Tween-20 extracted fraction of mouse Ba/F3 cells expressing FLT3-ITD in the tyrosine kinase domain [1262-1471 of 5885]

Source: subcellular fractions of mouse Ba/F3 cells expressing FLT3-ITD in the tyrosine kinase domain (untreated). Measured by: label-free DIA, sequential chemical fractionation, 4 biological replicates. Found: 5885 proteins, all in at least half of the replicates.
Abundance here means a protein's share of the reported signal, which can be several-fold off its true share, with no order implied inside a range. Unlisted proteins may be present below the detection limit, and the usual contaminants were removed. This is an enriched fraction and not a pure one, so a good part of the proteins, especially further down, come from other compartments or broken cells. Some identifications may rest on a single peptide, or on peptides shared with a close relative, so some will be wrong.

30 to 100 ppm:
symbol	accession	description	annotated in
1600014C10Rik	1600014C10Rik		
Acot2	Q9QYR9	Acyl-coenzyme A thioesterase 2, mitochondrial	mitochondrion
Adprh	P54923	ADP-ribosylhydrolase ARH1	
Alg11	Q3TZM9	GDP-Man:Man(3)GlcNAc(2)-PP-Dol alpha-1,2-mannosyltransferase	endoplasmic reticulum
Alg2	Q9DBE8	Alpha-1,3/1,6-mannosyltransferase ALG2	endoplasmic reticulum
Angptl2	Q9R045	Angiopoietin-related protein 2	secreted
Ap1b1	O35643	AP-1 complex subunit beta-1	cytoplasmic vesicle and clathrin-coated vesicle membrane
Ap1m1	P35585	AP-1 complex subunit mu-1	Golgi and cytoplasmic vesicle
Ap2m1	P84091	AP-2 complex subunit mu	cell membrane and membrane
Apex1	P28352	DNA repair nuclease/redox regulator APEX1	nucleus and nucleolus
Arf4	P61750	ADP-ribosylation factor 4	Golgi and membrane
Arf5	P84084	ADP-ribosylation factor 5	Golgi and cytoplasm
Arfgap3	Q9D8S3	ADP-ribosylation factor GTPase-activating protein 3	cytoplasm and Golgi
Arl3	Q9WUL7	ADP-ribosylation factor-like protein 3	Golgi and cytoplasm
Atp5mg	Q9CPQ8	ATP synthase F(0) complex subunit g, mitochondrial	mitochondrion
Atp6ap2	Q9CYN9	Renin receptor	endoplasmic reticulum and lysosome
Atxn10	P28658	Ataxin-10	cytoplasm and perinuclear region
Bag2	Q91YN9	BAG family molecular chaperone regulator 2	
Bclaf1	Q8K019	Bcl-2-associated transcription factor 1	cytoplasm and nucleus
Bnip1	Q6QD59	Vesicle transport protein SEC20	endoplasmic reticulum and mitochondrion
Cab39	Q06138	Calcium-binding protein 39	cytoplasm
Cad	B2RQC6	Multifunctional protein CAD	cytoplasm and nucleus
Casp3	P70677	Caspase-3	cytoplasm
Ccar1	Q8CH18	Cell division cycle and apoptosis regulator protein 1	cytoplasm and perinuclear region
Ccs	Q9WU84	Copper chaperone for superoxide dismutase	cytoplasm
Cdk11b	P24788	Cyclin-dependent kinase 11B	
Cdv3	Q4VAA2	Protein CDV3	cytoplasm
Clic4	Q9QYB1	Chloride intracellular channel protein 4	cytoplasm and cytoskeleton
Cln5	Q3UMW8	Bis(monoacylglycero)phosphate synthase CLN5	lysosome and membrane
Cmc2	Q8K199	COX assembly mitochondrial protein 2 homolog	mitochondrion
Cndp2	Q9D1A2	Cytosolic non-specific dipeptidase	cytoplasm
Cnp	P16330	2',3'-cyclic-nucleotide 3'-phosphodiesterase	membrane and melanosome
Comt	O88587	Catechol O-methyltransferase	cytoplasm and cell membrane
Cops4	O88544	COP9 signalosome complex subunit 4	cytoplasm and nucleus
Coq4	Q8BGB8	Ubiquinone biosynthesis protein COQ4 homolog, mitochondrial	mitochondrion
Coro1c	Q9WUM4	Coronin-1C	cell membrane and cell projection
Cpsf2	O35218	Cleavage and polyadenylation specificity factor subunit 2	nucleus
Cpsf7	Q8BTV2	Cleavage and polyadenylation specificity factor subunit 7	nucleus and cytoplasm
Csde1	Q91W50	Cold shock domain-containing protein E1	cytoplasm and stress granule
Csk	P41241	Tyrosine-protein kinase CSK	cytoplasm and cell membrane
Csrp1	P97315	Cysteine and glycine-rich protein 1	nucleus
Ctbp2	P56546	C-terminal-binding protein 2	nucleus and synapse
Ctnnbl1	Q9CWL8	Beta-catenin-like protein 1	nucleus
Dnajb12	Q9QYI4	DnaJ homolog subfamily B member 12	endoplasmic reticulum and nucleus
Dnajc8	Q6NZB0	DnaJ homolog subfamily C member 8	nucleus
Dpp3	Q99KK7	Dipeptidyl peptidase 3	cytoplasm and cytosol
Dync1li1	Q8R1Q8	Cytoplasmic dynein 1 light intermediate chain 1	cytoplasm and chromosome
Echdc1	Q9D9V3	Ethylmalonyl-CoA decarboxylase	cytoplasm and cytosol
Edem1	Q925U4	ER degradation-enhancing alpha-mannosidase-like protein 1	endoplasmic reticulum
Eea1	Q8BL66	Early endosome antigen 1	cytoplasm and early endosome membrane
Efcab14	Q8BGQ6	EF-hand calcium-binding domain-containing protein 14	
Eif2s2	Q99L45	Eukaryotic translation initiation factor 2 subunit 2	cytoplasm and cytosol
Eif3h	Q91WK2	Eukaryotic translation initiation factor 3 subunit H	cytoplasm
Eif4a2	P10630	Eukaryotic initiation factor 4A-II	
Eif4e	P63073	Eukaryotic translation initiation factor 4E	cytoplasm and p-body
Eif4g1	Q6NZJ6	Eukaryotic translation initiation factor 4 gamma 1	cytoplasm and nucleus
Emd	O08579	Emerin	nucleus
Eml2	Q7TNG5	Echinoderm microtubule-associated protein-like 2	cytoplasm and cytoskeleton
Endod1	Q8C522	Endonuclease domain-containing 1 protein	secreted
Epb41l2	O70318	Band 4.1-like protein 2	cytoplasm and cytoskeleton
Erbin	Q80TH2	Erbin	cell junction and hemidesmosome
Flnb	Q80X90	Filamin-B	cytoplasm and cell cortex
Fubp3	Fubp3		
Gclm	O09172	Glutamate--cysteine ligase regulatory subunit	
Gfm2	Q8R2Q4	Ribosome-releasing factor 2, mitochondrial	mitochondrion
Ggt7	Q99JP7	Glutathione hydrolase 7	membrane
Glrx3	Q9CQM9	Glutaredoxin-3	cytoplasm and cytosol
Golga4	Q91VW5	Golgin subfamily A member 4	cytoplasm and Golgi
Gpt2	Q8BGT5	Alanine aminotransferase 2	
Gspt1	Q8R050	Eukaryotic peptide chain release factor GTP-binding subunit ERF3A	
Gstz1	Q9WVL0	Maleylacetoacetate isomerase	cytoplasm
Gtf2i	Q9ESZ8	General transcription factor II-I	cytoplasm and nucleus
Hdgfl2	Q3UMU9	Hepatoma-derived growth factor-related protein 2	cytoplasm and nucleus
Hmox2	O70252	Heme oxygenase 2	microsome membrane and endoplasmic reticulum
Igf1r	Q60751	Insulin-like growth factor 1 receptor	cell membrane
Igtp	Q9DCE9	Immunity-related GTPase family M protein 3	endoplasmic reticulum and cytoplasmic vesicle membrane
Immp1l	Q9CQU8	Mitochondrial inner membrane protease subunit 1	mitochondrion
Ipo7	Q9EPL8	Importin-7	cytoplasm and nucleus
Iqgap1	Q9JKF1	Ras GTPase-activating-like protein IQGAP1	cell membrane and nucleus
Itgb5	O70309	Integrin beta-5	cell membrane
Itgb6	Q9Z0T9	Integrin beta-6	cell membrane and cell junction
Itgb7	P26011	Integrin beta-7	cell membrane
Jak1	P52332	Tyrosine-protein kinase JAK1	endomembrane system
Kif5b	Q61768	Kinesin-1 heavy chain	cytoplasm and cytoskeleton
L2hgdh	Q91YP0	L-2-hydroxyglutarate dehydrogenase, mitochondrial	mitochondrion
Lars2	Q8VDC0	Probable leucine--tRNA ligase, mitochondrial	mitochondrion
Lig1	P37913	DNA ligase 1	nucleus
Luc7l	Q9CYI4	Putative RNA-binding protein Luc7-like 1	
Luc7l3	Q5SUF2	Luc7-like protein 3	nucleus
Lyplal1	Q3UFF7	Lysophospholipase-like protein 1	cytoplasm and cytosol
Map2k1	P31938	Dual specificity mitogen-activated protein kinase kinase 1	cytoplasm and cytoskeleton
Marf1	Q8BJ34	Meiosis regulator and mRNA stability factor 1	peroxisome
Mecom	P14404	Histone-lysine N-methyltransferase MECOM	nucleus and cytoplasm
Mfge8	P21956	Lactadherin	membrane and secreted
Mki67	E9PVX6	Proliferation marker protein Ki-67	chromosome and nucleus
Mrpl21	Q9D1N9	Large ribosomal subunit protein bL21m	mitochondrion
Mrpl46	Q9EQI8	Large ribosomal subunit protein mL46	mitochondrion
Mrps27	Q8BK72	Small ribosomal subunit protein mS27	cytoplasm and mitochondrion
Mrps34	Q9JIK9	Small ribosomal subunit protein mS34	mitochondrion
Mrto4	Q9D0I8	mRNA turnover protein 4 homolog	nucleus and nucleolus
Mta2	Q9R190	Metastasis-associated protein MTA2	nucleus
Mtmr6	Q8VE11	Phosphatidylinositol-3,5-bisphosphate 3-phosphatase MTMR6	cytoplasm and endoplasmic reticulum
Myh14	Q6URW6	Myosin-14	
Myo1g	Q5SUA5	Unconventional myosin-Ig	cell membrane and cell projection
Naa50	Q6PGB6	N-alpha-acetyltransferase 50	cytoplasm and nucleus
Nampt	Q99KQ4	Nicotinamide phosphoribosyltransferase	nucleus and cytoplasm
Nap1l4	Q78ZA7	Nucleosome assembly protein 1-like 4	nucleus and cytoplasm
Napg	Q9CWZ7	Gamma-soluble NSF attachment protein	membrane and Golgi
Nle1	Q8VEJ4	Notchless protein homolog 1	nucleus and nucleolus
Nploc4	P60670	Nuclear protein localization protein 4 homolog	cytoplasm and cytosol
Nt5c	Q9JM14	5'(3')-deoxyribonucleotidase, cytosolic type	cytoplasm
Ntmt1	Q8R2U4	N-terminal Xaa-Pro-Lys N-methyltransferase 1	nucleus
Nudcd2	Q9CQ48	NudC domain-containing protein 2	chromosome and centromere
Nup214	Q80U93	Nuclear pore complex protein Nup214	nucleus and nuclear pore complex
Oxsr1	Q6P9R2	Serine/threonine-protein kinase OSR1	cytoplasm
Pacsin2	Q9WVE8	Protein kinase C and casein kinase substrate in neurons protein 2	cytoplasm and cytoskeleton
Pag1	Q3U1F9	Phosphoprotein associated with glycosphingolipid-enriched microdomains 1	cell membrane
Pdcd5	P56812	Programmed cell death protein 5	
Pdk1	Q8BFP9	[Pyruvate dehydrogenase (acetyl-transferring)] kinase isozyme 1, mitochondrial	mitochondrion
Pfas	Q5SUR0	Phosphoribosylformylglycinamidine synthase	cytoplasm
Pglyrp2	Q8VCS0	N-acetylmuramoyl-L-alanine amidase	secreted and membrane
Pgrmc2	Q80UU9	Membrane-associated progesterone receptor component 2	membrane and nucleus
Phb	Phb		
Picalm	Q7M6Y3	Phosphatidylinositol-binding clathrin assembly protein	cell membrane and membrane
Poldip2	Q91VA6	Polymerase delta-interacting protein 2	mitochondrion and nucleus
Pon2	Q62086	Serum paraoxonase/arylesterase 2	membrane
Ppih	Q9D868	Peptidyl-prolyl cis-trans isomerase H	nucleus and cytoplasm
Pradc1	Q9D9N8	Protease-associated domain-containing protein 1	secreted
Preb	Q9WUQ2	Guanine nucleotide-exchange factor SEC12	endoplasmic reticulum and nucleus
Prep	Q9QUR6	Prolyl endopeptidase	cytoplasm
Prkar2a	P12367	cAMP-dependent protein kinase type II-alpha regulatory subunit	cytoplasm and cell membrane
Psmc4	P54775	26S proteasome regulatory subunit 6B	cytoplasm and nucleus
Psmc6	P62334	26S proteasome regulatory subunit 10B	cytoplasm and nucleus
Psmd12	Q9D8W5	26S proteasome non-ATPase regulatory subunit 12	
Psmd13	Q9WVJ2	26S proteasome non-ATPase regulatory subunit 13	
Psmd2	Q8VDM4	26S proteasome non-ATPase regulatory subunit 2	
Psmd6	Q99JI4	26S proteasome non-ATPase regulatory subunit 6	
Ptpra	P18052	Receptor-type tyrosine-protein phosphatase alpha	cell membrane and cell junction
Ptprj	Q64455	Receptor-type tyrosine-protein phosphatase eta	cell membrane and cell projection
Pttg1ip	Q8R143	Pituitary tumor-transforming gene 1 protein-interacting protein	cell membrane and cytoplasm
Rab32	Q9CZE3	Ras-related protein Rab-32	mitochondrion and cytoplasmic vesicle
Rab4a	P56371	Ras-related protein Rab-4A	membrane and cytoplasm
Rae1	Q8C570	mRNA export factor	cytoplasm and nucleus
Rap2b	P61226	Ras-related protein Rap-2b	recycling endosome membrane
Rars2	Q3U186	Probable arginine--tRNA ligase, mitochondrial	mitochondrion
Rfc2	Q9WUK4	Replication factor C subunit 2	nucleus
Rheb	Q921J2	GTP-binding protein Rheb	endomembrane system and lysosome
Rnf130	Q8VEM1	E3 ubiquitin-protein ligase RNF130	membrane and cytoplasm
Rnh1	Q91VI7	Ribonuclease inhibitor	cytoplasm and nucleus
Rpa1	Q8VEE4	Replication protein A 70 kDa DNA-binding subunit	nucleus and pml body
Rpa3	Q9CQ71	Replication protein A 14 kDa subunit	nucleus
Rpia	P47968	Ribose-5-phosphate isomerase	
Rpl22l1	Q9D7S7	Ribosomal protein eL22-like 1	
Rpl34	Q9D1R9	Large ribosomal subunit protein eL34	cytoplasm and cytosol
Rrm2	P11157	Ribonucleoside-diphosphate reductase subunit M2	cytoplasm and nucleus
S100a11	P50543	Protein S100-A11	cytoplasm and nucleus
S100a4	P07091	Protein S100-A4	secreted and nucleus
Samhd1	Q60710	Deoxynucleoside triphosphate triphosphohydrolase SAMHD1	nucleus and chromosome
Sars	Sars		
Scarb1	Q61009	Scavenger receptor class B member 1	cell membrane and membrane
Sccpdh	Q8R127	Saccharopine dehydrogenase-like oxidoreductase	
Scfd1	Q8BRF7	Sec1 family domain-containing protein 1	cytoplasm and endoplasmic reticulum
Sdr39u1	Q5M8N4	Epimerase family protein SDR39U1	
Sec23ip	Q6NZC7	SEC23-interacting protein	cytoplasmic vesicle and copii-coated vesicle membrane
Sh3bgrl3	Q91VW3	SH3 domain-binding glutamic acid-rich-like protein 3	cytoplasm and cytosol
Sh3glb2	Q8R3V5	Endophilin-B2	cytoplasm
Sla2	Q8R4L0	Src-like-adapter 2	cytoplasm and cell membrane
Smap1	Q91VZ6	Stromal membrane-associated protein 1	cell membrane
Smchd1	Q6P5D8	Structural maintenance of chromosomes flexible hinge domain-containing protein 1	chromosome
Smim15	Q3UTD9	Small integral membrane protein 15	membrane
Snap29	Q9ERB0	Synaptosomal-associated protein 29	cytoplasm and Golgi
Snw1	Q9CSN1	SNW domain-containing protein 1	nucleus
Snx27	Q3UHD6	Sorting nexin-27	early endosome membrane and cytoplasm
Son	Q9QX47	Protein SON	nucleus
Srp68	Q8BMA6	Signal recognition particle subunit SRP68	cytoplasm and nucleus
Srp72	Srp72		
Ssu72	Q9CY97	RNA polymerase II subunit A C-terminal domain phosphatase SSU72	nucleus and cytoplasm
St8sia4	Q64692	CMP-N-acetylneuraminate-poly-alpha-2,8-sialyltransferase	Golgi and secreted
Stub1	Q9WUD1	E3 ubiquitin-protein ligase CHIP	cytoplasm and nucleus
Sumo2	P61957	Small ubiquitin-related modifier 2	nucleus and pml body
Syap1	Q9D5V6	Synapse-associated protein 1	cytoplasm and perinuclear region
Tars2	Q3UQ84	Threonine--tRNA ligase, mitochondrial	mitochondrion
Tbc1d15	Q9CXF4	TBC1 domain family member 15	cytoplasm
Tbrg4	Q91YM4	FAST kinase domain-containing protein 4	mitochondrion
Tial1	P70318	Nucleolysin TIAR	nucleus and cytoplasm
Tmed7	Tmed7		
Tmem30a	Q8VEK0	Cell cycle control protein 50A	membrane and cell membrane
Tmod2	Q9JKK7	Tropomodulin-2	cytoplasm and cytoskeleton
Tor3a	Q9ER38	Torsin-3A	cytoplasm and endoplasmic reticulum
Trmt10c	Q3UFY8	tRNA methyltransferase 10 homolog C	mitochondrion
Twsg1	Q9EP52	Twisted gastrulation protein homolog 1	secreted
Txnrd1	Q9JMH6	Thioredoxin reductase 1, cytoplasmic	cytoplasm
U2surp	Q6NV83	U2 snRNP-associated SURP motif-containing protein	nucleus
Ube2c	Q9D1C1	Ubiquitin-conjugating enzyme E2 C	
Ube2j1	Q9JJZ4	Ubiquitin-conjugating enzyme E2 J1	endoplasmic reticulum
Ubxn1	Q922Y1	UBX domain-containing protein 1	cytoplasm
Uchl5	Q9WUP7	Ubiquitin carboxyl-terminal hydrolase isozyme L5	cytoplasm and nucleus
Usp7	Q6A4J8	Ubiquitin carboxyl-terminal hydrolase 7	nucleus and cytoplasm
Uspl1	Q3ULM6	SUMO-specific isopeptidase USPL1	nucleus and cajal body
Vars2	Q3U2A8	Valine--tRNA ligase, mitochondrial	mitochondrion
Vasp	P70460	Vasodilator-stimulated phosphoprotein	cytoplasm and cytoskeleton
Vdac1	Q60932	Non-selective voltage-gated ion channel VDAC1	mitochondrion and cell membrane
Vdac2	Q60930	Non-selective voltage-gated ion channel VDAC2	mitochondrion and membrane
Vps52	Q8C754	Vacuolar protein sorting-associated protein 52 homolog	Golgi and endosome membrane
Vwa5a	Q99KC8	von Willebrand factor A domain-containing protein 5A	
Vwa8	Q8CC88	von Willebrand factor A domain-containing protein 8	mitochondrion
Wdr5	P61965	WD repeat-containing protein 5	nucleus
Ykt6	Q9CQW1	Synaptobrevin homolog YKT6	cytoplasm and cytosol
Zc3h11a	Q6NZF1	Zinc finger CCCH domain-containing protein 11A	nucleus
Zfyve1	Q810J8	Zinc finger FYVE domain-containing protein 1	Golgi and endoplasmic reticulum